**Polar metabolites in human EDTA plasma from COVID-19-negative hospital participants (C18 LC-MS, negative mode)**

EDTA plasma came from people recruited through a hospital COVID-19 biobank who tested negative for SARS-CoV-2. Polar metabolites in the aqueous phase of a chloroform/methanol/water extract were separated on a C18 column and detected by Orbitrap mass spectrometry in negative ion mode, which favours acids, sugars and phosphorylated compounds.

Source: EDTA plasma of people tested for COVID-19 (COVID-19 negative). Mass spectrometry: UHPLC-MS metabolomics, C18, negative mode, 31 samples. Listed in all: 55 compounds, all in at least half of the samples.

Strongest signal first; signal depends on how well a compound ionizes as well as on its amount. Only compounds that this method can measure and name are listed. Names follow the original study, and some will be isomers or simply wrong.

| rank | molecule | found in |
| --- | --- | --- |
| 1 | Lactic acid | 31/31 |
| 2 | Phosphate | 31/31 |
| 3 | Citric acid | 31/31 |
| 4 | Glucose | 31/31 |
| 5 | Taurine | 31/31 |
| 6 | Pyruvic acid | 31/31 |
| 7 | 5-Oxoproline | 31/31 |
| 8 | 5,6-Dihydrothymine | 31/31 |
| 9 | Pelargonic acid | 31/31 |
| 10 | Capric acid | 31/31 |
| 11 | Caprylic acid | 31/31 |
| 12 | Malic acid | 31/31 |
| 13 | Dehydroascorbic acid | 31/31 |
| 14 | Oleic acid | 31/31 |
| 15 | Arabinose or Ribose | 31/31 |
| 16 | Pyrophosphate | 31/31 |
| 17 | 2-Oxoglutaric acid | 31/31 |
| 18 | Succinic acid | 31/31 |
| 19 | trans-4-Hydroxyproline | 31/31 |
| 20 | ADP | 31/31 |
| 21 | 2-Hydroxyglutaric acid or Citramalic acid | 31/31 |
| 22 | N-Succinyl-citrulline | 31/31 |
| 23 | Caproic acid | 31/31 |
| 24 | AMP | 31/31 |
| 25 | Ascorbic acid | 31/31 |
| 26 | Heptanoic acid | 31/31 |
| 27 | 2-Phosphoglyceric acid or 3-Phosphoglyceric acid | 31/31 |
| 28 | N-Methylethanolamine phosphate | 28/31 |
| 29 | N-Acetylneuraminic acid | 31/31 |
| 30 | 2-Oxoglutaramic acid | 31/31 |
| 31 | Phosphoethanolamine | 31/31 |
| 32 | Arabitol | 31/31 |
| 33 | ATP | 30/31 |
| 34 | Maltose | 31/31 |
| 35 | Thymine | 31/31 |
| 36 | Pantothenic acid | 31/31 |
| 37 | Hexose phosphate | 31/31 |
| 38 | Inosine | 31/31 |
| 39 | Ribose 1-phosphate | 31/31 |
| 40 | Fumaric acid | 31/31 |
| 41 | Homocysteine | 31/31 |
| 42 | Cytidine | 31/31 |
| 43 | Arabinose 1-phosphate | 31/31 |
| 44 | 1,3-Bisphosphoglyceric acid | 31/31 |
| 45 | 4-Pyridoxic acid | 31/31 |
| 46 | Methionine sulfoxide | 31/31 |
| 47 | Maltotriose | 28/31 |
| 48 | Cystathionine | 28/31 |
| 49 | 2',3'-Cyclic CMP | 31/31 |
| 50 | Glucosamine 1-phosphate | 29/31 |
| 51 | Glutathione | 27/31 |
| 52 | Carnosine | 20/31 |
| 53 | Homocarnosine | 21/31 |
| 54 | Phosphoenolpyruvic acid | 31/31 |
| 55 | Fructose 1,6-bisphosphate | 27/31 |

Lactate, phosphate, citrate, glucose, taurine and pyruvate head the list, as expected for circulating plasma. Adenine nucleotides such as ADP and ATP are mainly intracellular, and their signal may partly come from platelets or red cells during blood handling.